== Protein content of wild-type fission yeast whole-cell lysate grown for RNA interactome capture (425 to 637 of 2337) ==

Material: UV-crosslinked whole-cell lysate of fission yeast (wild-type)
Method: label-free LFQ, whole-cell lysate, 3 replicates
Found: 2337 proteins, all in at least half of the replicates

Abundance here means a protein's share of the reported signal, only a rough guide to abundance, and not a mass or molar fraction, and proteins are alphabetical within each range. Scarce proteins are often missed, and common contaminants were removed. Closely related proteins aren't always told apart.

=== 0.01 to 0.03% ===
acp1 – F-actin-capping protein subunit alpha
acp2 – F-actin-capping protein subunit beta
ade4 – Amidophosphoribosyltransferase
ade6 – Phosphoribosylaminoimidazole carboxylase
aes1 – Antisense-enhancing sequence 1
arc1 – Actin-related protein 2/3 complex subunit 1
arc3 – Actin-related protein 2/3 complex subunit 3
arc5 – Actin-related protein 2/3 complex subunit 5
arp2 – Actin-related protein 2
asl1 – Alkali-sensitive linkage protein 1
atp3 – ATP synthase subunit gamma, mitochondrial
atp5 – ATP synthase subunit 5, mitochondrial
cam2 – Myosin 1 light chain cam2
cbr1 – NADH-cytochrome b5 reductase 1
cct5 – T-complex protein 1 subunit epsilon
cdc37 – Hsp90 co-chaperone Cdc37
cox4 – Cytochrome c oxidase subunit 4, mitochondrial
cox5 – Cytochrome c oxidase polypeptide 5, mitochondrial
cox6 – Cytochrome c oxidase subunit 6, mitochondrial
cut14 – Structural maintenance of chromosomes protein 2
cyc1 – Cytochrome c
dbp5 – ATP-dependent RNA helicase dbp5
dph1 – Deubiquitination-protection protein dph1
ecm33 – Cell wall protein ecm33
eif3h – Eukaryotic translation initiation factor 3 subunit H
ekc1 – Extragenic suppressor of kinetochore protein 1
elf1 – mRNA export factor elf1
erg26 – Sterol-4-alpha-carboxylate 3-dehydrogenase erg26, decarboxylating
esf1 – Pre-rRNA-processing protein esf1
fes1 – Hsp70 nucleotide exchange factor fes1
fio1 – Iron transport multicopper oxidase fio1
gar2 – Protein gar2
gas1 – 1,3-beta-glucanosyltransferase gas1
gas2 – 1,3-beta-glucanosyltransferase gas2
gcs1 – Glutamate--cysteine ligase
gdi1 – Probable secretory pathway GDP dissociation inhibitor 1
get3 – ATPase get3
glo1 – Lactoylglutathione lyase
glo2 – Probable hydroxyacylglutathione hydrolase glo2
glo3 – ADP-ribosylation factor GTPase-activating protein glo3
glt1 – Glutamate synthase [NADH]
gpd2 – Glycerol-3-phosphate dehydrogenase [NAD(+)] 2
grx4 – Monothiol glutaredoxin-4
gsa1 – Glutathione synthetase large chain
gst2 – Glutathione S-transferase 2
hhf1 – Histone H4
hht1/hht3 – Histone H3.1/H3.2
his5 – Imidazoleglycerol-phosphate dehydratase
his7 – Histidine biosynthesis bifunctional protein his7
hnt1 – Adenosine 5'-monophosphoramidase hnt1
hob1 – Protein hob1
hta2/hta1 – Histone H2A-beta
icl2 – Mitochondrial 2-methylisocitrate lyase
idi1 – Isopentenyl-diphosphate delta-isomerase
imp1 – Importin subunit alpha-2
inh1 – Putative ATPase inhibitor, mitochondrial
kgd2 – Probable dihydrolipoyllysine-residue succinyltransferase component of 2-oxoglutarate dehydrogenase complex, mitochondrial
lcf1 – Long-chain-fatty-acid--CoA ligase 1
lcf2 – Long-chain-fatty-acid--CoA ligase 2
leu3 – 2-isopropylmalate synthase
lia1 – Deoxyhypusine hydroxylase
met16 – Probable phosphoadenosine phosphosulfate reductase
met9 – Methylenetetrahydrofolate reductase 1
mge1 – GrpE protein homolog, mitochondrial
mic60 – MICOS complex subunit mic60
moe1 – Eukaryotic translation initiation factor 3 subunit D
ndk1 – Nucleoside diphosphate kinase
nhp6 – Non-histone chromosomal protein 6
nop56 – Nucleolar protein 56
nro1 – Negative regulator of ofd1
nsp1 – Nucleoporin nsp1
ntf2 – Nuclear transport factor 2
nxt3 – Putative G3BP-like protein
oca8 – Probable cytochrome b5 2
osm1 – Fumarate reductase
paa1 – Protein phosphatase PP2A regulatory subunit A
pcn1 – Proliferating cell nuclear antigen
pho4 – Thiamine-repressible acid phosphatase pho4
pim1 – Lon protease homolog, mitochondrial
pmi40 – Mannose-6-phosphate isomerase
por1 – Non-selective voltage-gated ion channel
ppa2 – Major serine/threonine-protein phosphatase PP2A-2 catalytic subunit
ppe1 – Serine/threonine-protein phosphatase ppe1
pre10 – Probable proteasome subunit alpha type-7
pre8 – Probable proteasome subunit alpha type-2
pro1 – Probable gamma-glutamyl phosphate reductase
pro3 – Pyrroline-5-carboxylate reductase
psi1 – Protein psi1
pts1 – Probable proteasome subunit beta type-5
pup2 – Probable proteasome subunit alpha type-5
qrs1 – Probable glutamine--tRNA ligase
rar1 – Probable methionine--tRNA ligase, cytoplasmic
rds1 – Protein rds1
rho1 – GTP-binding protein rho1
rki1 – Ribose-5-phosphate isomerase
rna1 – Ran GTPase-activating protein 1
rnc1 – RNA-binding protein rnc1
rpl1701 – Large ribosomal subunit protein uL22A
rpl2102 – Large ribosomal subunit protein eL21B
rpl3402/rpl3401 – Large ribosomal subunit protein eL34B
rpl35a – Large ribosomal subunit protein eL33B
rpl35b – Large ribosomal subunit protein eL33A
rpl3703/rpl3702 – Large ribosomal subunit protein eL37A
rpl3802 – Large ribosomal subunit protein eL38B
rpl401 – Large ribosomal subunit protein uL4B
rpl901 – Large ribosomal subunit protein uL6A
rpn7 – 26S proteasome regulatory subunit rpn7
rpn8 – 26S proteasome regulatory subunit rpn8
rpn9 – Probable 26S proteasome regulatory subunit rpn9
rpp203 – Large ribosomal subunit protein P2C
rps1501 – Small ribosomal subunit protein uS19A
rps1702 – Small ribosomal subunit protein eS17B
rps2602 – Small ribosomal subunit protein eS26B
rpt3 – 26S proteasome regulatory subunit 6B homolog
rpt4 – Probable 26S proteasome subunit rpt4
rvb1 – RuvB-like helicase 1
sal3 – Importin subunit beta-3
sar1 – Small COPII coat GTPase sar1
sdh1 – Probable succinate dehydrogenase [ubiquinone] flavoprotein subunit, mitochondrial
sec17 – Probable vesicular-fusion protein sec17 homolog
sec27 – Probable coatomer subunit beta'
skb1 – Protein arginine N-methyltransferase skb1
smi1 – Cell wall biosynthesis/cell cycle regulator smi1
sod2 – Superoxide dismutase [Mn], mitochondrial
SPAC1039.06 – D-serine dehydratase
SPAC105.02c – Ankyrin repeat-containing protein C105.02c
SPAC13C5.01c – Probable proteasome subunit alpha type-3
SPAC13C5.04 – Putative glutamine amidotransferase-like protein C13C5.04
SPAC1687.21 – Probable phosphatase C1687.21
SPAC1805.16c – Putative purine nucleoside phosphorylase
SPAC1B3.01c – Uracil phosphoribosyltransferase 1
SPAC1F5.06 – Heat shock protein 70 homolog lhs1
SPAC1F8.04c – Uncharacterized protein C1F8.04c
SPAC23A1.17 – SH3 domain-containing protein C23A1.17
SPAC27D7.06 – Probable electron transfer flavoprotein subunit alpha, mitochondrial
SPAC30C2.08 – CUB1 family protein C30C2.08
SPAC3A11.10c – Uncharacterized dipeptidase C3A11.10c
SPAC4H3.07c – Putative thiosulfate sulfurtransferase, mitochondrial
SPAC5H10.10 – Putative NADPH dehydrogenase C5H10.10
SPAC694.04c – MYG1 protein C694.04c
SPAC922.04 – Uncharacterized protein C922.04
SPAC9G1.05 – Uncharacterized WD repeat-containing protein C9G1.05
SPAP32A8.02 – Uncharacterized oxidoreductase P32A8.02
SPAPYUK71.03c – Uncharacterized protein PYUK71.03c
SPBC1198.05 – Guanylate kinase
SPBC1271.04c – Probable deoxyhypusine synthase
SPBC13G1.02 – Probable mannose-1-phosphate guanyltransferase
SPBC14C8.04 – Probable acetolactate synthase small subunit
SPBC1677.03c – Threonine dehydratase, mitochondrial
SPBC1683.06c – Uncharacterized protein C1683.06c
SPBC16H5.08c – Uncharacterized ABC transporter ATP-binding protein C16H5.08c
SPBC16H5.12c – Uncharacterized protein C16H5.12c
SPBC1711.08 – Uncharacterized protein C1711.08
SPBC1773.04 – Putative uncharacterized oxidoreductase C1773.04
SPBC17G9.06c – Putative lysine N-acyltransferase C17G9.06c
SPBC18E5.07 – Uncharacterized serine-rich protein C18E5.07
SPBC215.10 – Uncharacterized hydrolase C215.10
SPBC215.11c – Uncharacterized oxidoreductase C215.11c
SPBC21C3.14c – Uncharacterized protein C21C3.14c
SPBC23E6.06c – 3,4-dihydroxy-2-butanone 4-phosphate synthase
SPBC25H2.16c – Probable ADP-ribosylation factor-binding protein C25H2.16c
SPBC28F2.11 – HMG box-containing protein C28F2.11
SPBC29A10.16c – Probable cytochrome b5 1
SPBC354.07c – Oxysterol-binding protein homolog C354.07c
SPBC3E7.07c – Protein PBDC1 homolog
SPBC460.02c – Putative glutathione S-transferase C460.02c
SPBC4B4.04 – Eukaryotic translation initiation factor 2A
SPBC543.02c – DnaJ homolog subfamily C member 7 homolog
SPBC577.10 – Probable proteasome subunit beta type-7
SPBC713.03 – Putative D-lactate dehydrogenase C713.03, mitochondrial
SPBC776.07 – Mitochondrial acidic protein mam33
SPBC800.10c – Uncharacterized calcium-binding protein C800.10c
SPBC8E4.03 – Putative agmatinase 2
SPBP8B7.18c – Putative hydroxymethylpyrimidine/phosphomethylpyrimidine kinase 2
SPCC1183.02 – Putative glutathione S-transferase C1183.02
SPCC1259.09c – Probable pyruvate dehydrogenase protein X component, mitochondrial
SPCC1840.05c – Probable phosphoribomutase
SPCC23B6.04c – CRAL-TRIO domain-containing protein C23B6.04c
SPCC757.05c – Peptidase M20 domain-containing protein C757.05c
SPCPB16A4.05c – Uncharacterized urease accessory protein ureG-like
spo15 – Sporulation-specific protein 15
spp27 – Upstream activation factor subunit spp27
sui1 – Protein translation factor sui1
sup35 – Eukaryotic peptide chain release factor GTP-binding subunit
tbp1 – 26S proteasome regulatory subunit 6A
thi4 – Probable thiamine biosynthetic bifunctional enzyme
tif11 – Eukaryotic translation initiation factor 1A
tif211 – Eukaryotic translation initiation factor 2 subunit alpha
tif212 – Probable eukaryotic translation initiation factor 2 subunit beta
tif213 – Eukaryotic translation initiation factor 2 subunit gamma
tif35 – Eukaryotic translation initiation factor 3 subunit G
tif471 – Eukaryotic translation initiation factor 4 gamma
tif5 – Probable eukaryotic translation initiation factor 5
tif6 – Eukaryotic translation initiation factor 6
tim44 – Mitochondrial import inner membrane translocase subunit tim44
tim8 – Mitochondrial import inner membrane translocase subunit tim8
tuf1 – Elongation factor Tu, mitochondrial
ura3 – Dihydroorotate dehydrogenase (quinone), mitochondrial
ura5 – Orotate phosphoribosyltransferase
ura7 – CTP synthase
ure1 – Urease
vma10 – V-type proton ATPase subunit G
vps1 – Vacuolar protein sorting-associated protein 1
vtc4 – Vacuolar transporter chaperone complex subunit 4
wbp1 – Dolichyl-diphosphooligosaccharide--protein glycosyltransferase subunit wbp1
wis2 – 40 kDa peptidyl-prolyl cis-trans isomerase
wos2 – Protein wos2
wrs1 – Tryptophan--tRNA ligase, cytoplasmic
xks1 – Xylulose kinase
xpo1 – Exportin-1
zrt1 – Zinc-regulated transporter 1
zta1 – Probable quinone oxidoreductase
zuo1 – Zuotin